Title: Os07g0205700, Os07g0205700 protein, Oryza sativa

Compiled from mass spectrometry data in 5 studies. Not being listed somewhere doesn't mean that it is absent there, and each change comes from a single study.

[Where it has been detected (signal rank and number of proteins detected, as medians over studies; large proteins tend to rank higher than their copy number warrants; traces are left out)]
• seedling: rank 1100 of 4200 (1 study)
• leaf: rank 1900 of 7500 (3 studies, 840 to 2700)
• shoot (Oryza sativa with Rhizoctonia solani): rank 2300 of 4300 (1 study)
• shoot: rank 2300 of 4300 (1 study)
• seed: rank 3700 of 6000 (1 study)

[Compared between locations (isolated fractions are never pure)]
• seed vs leaf — Oryza sativa — 1.8x lower (n=3)